== Toxoplasma gondii TGGT1_313640 – Transmembrane protein ==

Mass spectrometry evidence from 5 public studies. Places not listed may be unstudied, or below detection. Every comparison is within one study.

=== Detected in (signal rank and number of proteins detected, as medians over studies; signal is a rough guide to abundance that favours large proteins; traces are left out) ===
• tachyzoites — rank 980 of 4400 (3 studies, 610 to 1000)
• cultured cells — rank 790 of 2600 (1 study)

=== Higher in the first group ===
• Toxoplasma gondii infection vs uninfected — cultured human cells — quantified only in infected (n=6)